Faecal proteome of mice fed a control diet

Faeces were collected from mice on a control diet. The search was run against mouse proteins plus a bespoke set of bacterial glycosyl hydrolases (fucosidases, galactosidases, sialidases and hexosaminidases). Most identifications are host proteins shed into the gut lumen, and bacterial proteins outside those enzyme families are largely missed.

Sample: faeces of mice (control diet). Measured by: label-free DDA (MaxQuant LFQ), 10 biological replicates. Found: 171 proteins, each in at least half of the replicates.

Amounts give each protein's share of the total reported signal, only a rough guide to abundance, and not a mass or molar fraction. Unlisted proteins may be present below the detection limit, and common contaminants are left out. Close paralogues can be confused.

- Mucin-2 (Fcgbp) [E9Q9C6] | 120000 ppm
- Pancreatic triacylglycerol lipase (Pnlip) [Q6P8U6] | 46000 ppm
- Ig alpha chain C region (Igha) [P01878] | 43000 ppm
- Chymotrypsin-like elastase family member 3B (Cela3b) [Q9CQ52] | 43000 ppm
- Mucin-2 (Muc2) [Q80Z19] | 41000 ppm
- EP1 (Lypd8l) [Q6YI28] | 31000 ppm
- Cadherin-related family member 2 (Cdhr2) [E9Q7P9] | 21000 ppm
- Scavenger receptor cysteine-rich domain-containing protein DMBT1 (Dmbt1) [Q60997] | 20000 ppm
- Colipase (Clps) [Q9CQC2] | 20000 ppm
- Trefoil factor 3 (Tff3) [Q62395] | 19000 ppm
- Cadherin-17 (Cdh17) [Q9R100] | 19000 ppm
- CUB and zona pellucida-like domain-containing protein 1 (Cuzd1) [P70412] | 17000 ppm
- Cell adhesion molecule CEACAM1 (Ceacam1) [P31809] | 17000 ppm
- Carbonic anhydrase 6 (Ca6) [P18761] | 17000 ppm
- Albumin (Alb) [P07724] | 17000 ppm
- Anionic trypsin-2 (Prss2) [P07146] | 16000 ppm
- Sucrase-isomaltase, intestinal (Sis) [F8VQM5] | 15000 ppm
- Calcium-activated chloride channel regulator 4A (Clca4a) [Q6Q473] | 14000 ppm
- Calmodulin-3 (Calm3/Calm2/Calm1) [P0DP28] | 14000 ppm
- Zymogen granule membrane protein 16 (Zg16) [Q8K0C5] | 13000 ppm
- Actin, cytoplasmic 2 (Actg1) [P63260] | 13000 ppm
- Pancreatic lipase-related protein 2 (Pnliprp2) [P17892] | 12000 ppm
- Calcium-activated chloride channel regulator 1 (Clca1) [Q9D7Z6] | 12000 ppm
- Polymeric immunoglobulin receptor (Pigr) [O70570] | 9700 ppm
- Pancreatic secretory granule membrane major glycoprotein GP2 (Gp2) [Q9D733] | 9400 ppm
- Immunoglobulin J chain (Jchain) [P01592] | 8900 ppm
- Meprin A subunit beta (Mep1b) [Q61847] | 8100 ppm
- Sucrase-isomaltase, intestinal (Mgam) [A0A571BF69] | 8000 ppm
- Acidic mammalian chitinase (Chia) [Q91XA9] | 7600 ppm
- Annexin A4 (Anxa4) [P97429] | 7100 ppm
- Mucin 17, cell surface associated (Muc17) [E9PWP7] | 7000 ppm
- Mucin-13 (Muc13) [P19467] | 6900 ppm
- A0A5E8D9K6 | 6800 ppm
- Aspartyl aminopeptidase (Dnpep) [Q9Z2W0] | 6500 ppm
- Pentraxin family member (Mptx2) [D3YYJ7] | 6500 ppm
- Intestinal-type alkaline phosphatase (Iap) [P24822] | 6200 ppm
- Cadherin-1 (Cdh1) [P09803] | 5700 ppm
- Elongation factor Tu (tuf) [A0A0F6ZM39] from Mycoplasmopsis canis | 5600 ppm
- Ig heavy chain V region AC38 205.12 (Ighv1-26) [P06330] | 5300 ppm
- Alkaline phosphatase (Alpi) [F8VPQ6] | 5100 ppm
- Carbonic anhydrase 1 (Ca1) [P13634] | 5000 ppm
- Pentraxin family member (Mptx1) [A0A0R4J077] | 5000 ppm
- Tetraspanin-8 (Tspan8) [Q8R3G9] | 4900 ppm
- Alcohol dehydrogenase 6A (class V) (Adh6a) [E9Q4Y1] | 4900 ppm
- Trefoil factor 2 (Tff2) [Q03404] | 4500 ppm, detected in 8 of 10
- Pancreatic alpha-amylase 2a5 (Amy2a5) [P00688] | 3900 ppm
- Neutral ceramidase (Asah2) [Q9JHE3] | 3800 ppm
- Creatine kinase U-type, mitochondrial (Ckmt1) [P30275] | 3800 ppm
- Glutamyl aminopeptidase (Enpep) [P16406] | 3800 ppm
- Trypsin-5 (Try5) [Q9QUK9] | 3700 ppm, detected in 9 of 10
- Mucin-6 (Muc6) [Q80T03] | 3500 ppm
- Aminopeptidase N (Anpep) [P97449] | 3300 ppm
- L-lactate dehydrogenase A chain (Ldha) [P06151] | 3100 ppm
- Peroxiredoxin-6 (Prdx6) [O08709] | 2800 ppm
- Ubiquitin-40S ribosomal protein S27a (Ubc) [A0A0A6YW67] | 2800 ppm
- trypsin (Prss3b) [Q9CPN9] | 2700 ppm
- Odorant-binding protein 1a (Obp1a) [Q9D3H2] | 2700 ppm
- A0A5E8D5F4 | 2700 ppm
- Chloride channel accessory 4B (Clca4b) [Q3UW98] | 2500 ppm
- Intelectin-1a (Itln1/Itln1b) [O88310] | 2300 ppm
- Ectonucleotide pyrophosphatase/phosphodiesterase family member 3 (Enpp3) [Q6DYE8] | 2300 ppm
- Carboxypeptidase A1 (Cpa1) [Q7TPZ8] | 2300 ppm
- Sodium/glucose cotransporter 1 (Slc5a1) [Q8C3K6] | 2100 ppm, detected in 9 of 10
- Cubilin (Cubn) [Q9JLB4] | 2000 ppm
- Serine protease inhibitor A3K (Serpina3k) [P07759] | 2000 ppm
- Protein S100-A9 (S100a9) [P31725] | 1900 ppm
- RIKEN cDNA 5430402E10 gene (5430402E10Rik) [Q9D3N5] | 1900 ppm
- Odorant-binding protein 1b (Obp1b) [A2AEP0] | 1900 ppm
- Immunoglobulin kappa chain variable 6-17 (Igkv6-17) [P01633] | 1800 ppm, detected in 8 of 10
- Acid sphingomyelinase-like phosphodiesterase 3b (Smpdl3b) [P58242] | 1700 ppm
- Chymotrypsin-like elastase family member 2A (Cela2a) [P05208] | 1600 ppm
- Ig lambda-2 chain C region (Iglc2/Iglc3) [P01844] | 1600 ppm
- Cadherin-related family member 5 (Cdhr5) [Q8VHF2] | 1600 ppm
- Methanethiol oxidase (Selenbp1/Selenbp2) [P17563] | 1600 ppm
- Carboxypeptidase B (Cpb1) [B2RS76] | 1600 ppm
- Kallikrein-1 (Klk1) [P15947] | 1500 ppm
- Alpha-defensin 20 (Defa20) [Q45VN2] | 1500 ppm
- Cell surface A33 antigen (Gpa33) [Q9JKA5] | 1500 ppm
- Ester hydrolase C11orf54 homolog (Q91V76) | 1500 ppm
- Carbonic anhydrase 2 (Ca2) [P00920] | 1500 ppm, detected in 9 of 10
- Triosephosphate isomerase (Tpi1) [P17751] | 1400 ppm
- Anti-human Langerin 2G3 lambda chain (G0YP42) | 1400 ppm
- Glycerol-3-phosphate phosphatase (Pgp) [Q8CHP8] | 1400 ppm, detected in 7 of 10
- Chymotrypsin-like elastase family member 1 (Cela1) [Q91X79] | 1300 ppm
- Dipeptidyl peptidase 4 (Dpp4) [P28843] | 1300 ppm, detected in 9 of 10
- Immunoglobulin kappa constant (Igkc) [P01837] | 1300 ppm
- A0A7X7UFT0 | 1300 ppm, detected in 9 of 10
- Phospholipase A2 (Pla2g1b) [Q9Z0Y2] | 1300 ppm
- GDP-mannose 4,6 dehydratase (Gmds) [Q8K0C9] | 1300 ppm
- Annexin A2 (Anxa2) [P07356] | 1200 ppm
- Annexin A13 (Anxa13) [Q99JG3] | 1200 ppm
- Lactase/phlorizin hydrolase (Lct) [F8VPT3] | 1200 ppm
- Glutathione hydrolase 1 proenzyme (Ggt1) [Q60928] | 1200 ppm
- A0A7L7VQI0 | 1200 ppm
- Cytochrome b5 type B (Cyb5b) [Q9CQX2] | 1100 ppm, detected in 8 of 10
- Alpha-enolase (Eno1) [P17182] | 1100 ppm
- Immunoglobulin kappa chain variable 9-124 (Igkv9-124) [A0A075B5K2] | 1100 ppm
- Meprin A subunit alpha (Mep1a) [P28825] | 1100 ppm
- Aminopeptidase NAALADL1 (Naaladl1) [Q7M758] | 1100 ppm
- Dipeptidase 1 (Dpep1) [P31428] | 1000 ppm
- Alpha-1-antitrypsin 1-4 (Serpina1d) [Q00897] | 990 ppm, detected in 9 of 10
- Villin-1 (Vil1) [Q62468] | 980 ppm
- Ig heavy chain V-III region ABE-47N (P01799) | 960 ppm, detected in 8 of 10
- Enteropeptidase (Tmprss15) [P97435] | 950 ppm, detected in 9 of 10
- Galectin-3-binding protein (Lgals3bp) [Q07797] | 910 ppm
- Immunoglobulin kappa chain variable 9-120 (Igkv9-120) [P01639] | 870 ppm, detected in 9 of 10
- Immunoglobulin kappa variable 17-127 (Igkv17-127) [A0A075B5J9] | 860 ppm
- Cystathionine gamma-lyase (Cth) [Q8VCN5] | 850 ppm, detected in 7 of 10
- Major urinary protein 20 (Mup20) [Q5FW60] | 830 ppm
- Malate dehydrogenase, cytoplasmic (Mdh1) [P14152] | 810 ppm, detected in 9 of 10
- Amino acid transporter heavy chain SLC3A1 (Slc3a1) [Q91WV7] | 810 ppm
- Superoxide dismutase [Cu-Zn] (Sod1) [P08228] | 800 ppm
- Sucrase-isomaltase, intestinal (Mgam2-ps) [A0A571BDS5] | 800 ppm, detected in 9 of 10
- Choline transporter-like protein 4 (Slc44a4) [Q91VA1] | 750 ppm
- Malate dehydrogenase, mitochondrial (Mdh2) [P08249] | 750 ppm, detected in 9 of 10
- Desmocollin-2 (Dsc2) [P55292] | 720 ppm
- Serotransferrin (Tf) [Q921I1] | 710 ppm, detected in 9 of 10
- Chymotrypsinogen B (Ctrb1) [Q9CR35] | 710 ppm, detected in 9 of 10
- Serine protease inhibitor Kazal-type 1 (Spink1) [P09036] | 680 ppm, detected in 9 of 10
- Acylcarnitine hydrolase (Ces2c) [Q91WG0] | 680 ppm, detected in 9 of 10
- Bleomycin hydrolase (Blmh) [Q8R016] | 670 ppm
- Major urinary protein 1 (Mup1) [P11588] | 660 ppm, detected in 6 of 10
- Oxaloacetate tautomerase FAHD1, mitochondrial (Fahd1) [Q8R0F8] | 660 ppm, detected in 7 of 10
- Fructose-bisphosphate aldolase A (Aldoa) [P05064] | 640 ppm
- Regenerating islet-derived protein 3-beta (Reg3b) [P35230] | 640 ppm, detected in 9 of 10
- Ig kappa chain V-V region HP 93G7 (Igkv10-95) [P01645] | 630 ppm, detected in 9 of 10
- Acylamino-acid-releasing enzyme (Apeh) [Q8R146] | 630 ppm
- Histone H4 (H4c1) [P62806] | 630 ppm
- Aconitate hydratase, mitochondrial (Aco2) [Q99KI0] | 610 ppm, detected in 9 of 10
- Transketolase (Tkt) [P40142] | 580 ppm, detected in 7 of 10
- Murinoglobulin-1 (Mug1/Mug2) [P28665] | 580 ppm, detected in 8 of 10
- Protein S100-A8 (S100a8) [P27005] | 560 ppm, detected in 6 of 10
- Peptidoglycan recognition protein 1 (Pglyrp1) [O88593] | 550 ppm, detected in 7 of 10
- Neprilysin (Mme) [Q61391] | 540 ppm
- Galectin-4 (Lgals4) [Q8K419] | 530 ppm, detected in 9 of 10
- Aspartate aminotransferase, cytoplasmic (Got1) [P05201] | 510 ppm, detected in 9 of 10
- NPC1-like intracellular cholesterol transporter 1 (Npc1l1) [Q6T3U4] | 500 ppm, detected in 9 of 10
- Cytosol aminopeptidase (Lap3) [Q9CPY7] | 500 ppm, detected in 9 of 10
- Predicted gene 5938 (Gm5938) [A2AEN9] | 500 ppm, detected in 7 of 10
- Ig heavy chain V region M511 (Ighv7-1) [P01790] | 490 ppm, detected in 5 of 10
- Isocitrate dehydrogenase [NADP] cytoplasmic (Idh1) [O88844] | 470 ppm
- Histone H2B type 1-H (H2bc9/H2bc7/H2bc14/…) [Q64478] | 450 ppm
- Cytochrome c, somatic (Cycs) [P62897] | 440 ppm
- Regenerating islet-derived protein 3-gamma (Reg3g) [O09049] | 430 ppm, detected in 8 of 10
- UPAR/Ly6 domain-containing protein (1810065E05Rik) [Q9D8K1] | 430 ppm, detected in 9 of 10
- Cathepsin B (Ctsb) [P10605] | 410 ppm, detected in 9 of 10
- DNA-directed RNA polymerase subunit beta' (rpoC) [A0A3E1IY89] from Gardnerella vaginalis | 400 ppm, detected in 7 of 10
- Lithostathine-1 (Reg1) [P43137] | 380 ppm, detected in 9 of 10
- Epithelial cell adhesion molecule (Epcam) [Q99JW5] | 370 ppm, detected in 8 of 10
- Peptidyl-prolyl cis-trans isomerase A (Ppia) [P17742] | 350 ppm, detected in 7 of 10
- Phosphatidylethanolamine-binding protein 1 (Pebp1) [P70296] | 340 ppm, detected in 7 of 10
- Aldehyde dehydrogenase 1A1 (Aldh1a1) [P24549] | 310 ppm, detected in 6 of 10
- Phosphoglycerate kinase 1 (Pgk1) [P09411] | 300 ppm, detected in 6 of 10
- Granulins (Grn) [Q544Y8] | 290 ppm, detected in 6 of 10
- Hemopexin (Hpx) [Q91X72] | 260 ppm, detected in 6 of 10
- Igh protein (Igh) [Q80ZI7] | 250 ppm, detected in 5 of 10
- Persulfide dioxygenase ETHE1, mitochondrial (Ethe1) [Q9DCM0] | 240 ppm, detected in 9 of 10
- Angiotensin-converting enzyme 2 (Ace2) [Q8R0I0] | 200 ppm, detected in 7 of 10
- Gelsolin (Gsn) [P13020] | 200 ppm, detected in 6 of 10
- Dipeptidyl peptidase 1 (Ctsc) [P97821] | 190 ppm, detected in 5 of 10
- WAP four-disulfide core domain protein 2 (Wfdc2) [Q9DAU7] | 180 ppm, detected in 6 of 10
- Medium-chain specific acyl-CoA dehydrogenase, mitochondrial (Acadm) [P45952] | 180 ppm, detected in 7 of 10
- 2-Hydroxyacid oxidase 2 (Hao2) [Q9NYQ2] | 170 ppm, detected in 6 of 10
- Keratin, type I cytoskeletal 19 (Krt19) [P19001] | 160 ppm, detected in 5 of 10
- Uromodulin (Umod) [Q91X17] | 160 ppm, detected in 7 of 10
- Elongation factor 1-alpha 1 (Eef1a1/Eef1a2) [P10126] | 150 ppm, detected in 5 of 10
- Angiotensin-converting enzyme (Ace) [P09470] | 130 ppm
- Carboxypeptidase A2 (Cpa2) [Q504N0] | 100 ppm, detected in 6 of 10
- Sushi domain-containing protein 2 (Susd2) [Q9DBX3] | 100 ppm, detected in 5 of 10
- Ig heavy chain V region 36-65 (Ighv1-81) [P01747] | 88 ppm, detected in 5 of 10
- Filamin-B (Flnb) [Q80X90] | 80 ppm, detected in 5 of 10

The host proteins come mainly from the intestinal mucus layer (Fcgbp, Muc2, Tff3, Zg16, Clca1), from pancreatic secretions (lipase, colipase, elastases, trypsin) and from the epithelial brush border (sucrase-isomaltase, Cdhr2, Cdh17, Ceacam1). Secretory IgA components (Igha, Jchain, Pigr) are also prominent. Major urinary proteins rank high, which is common in mouse faeces and probably reflects urinary excretion or contact with urine.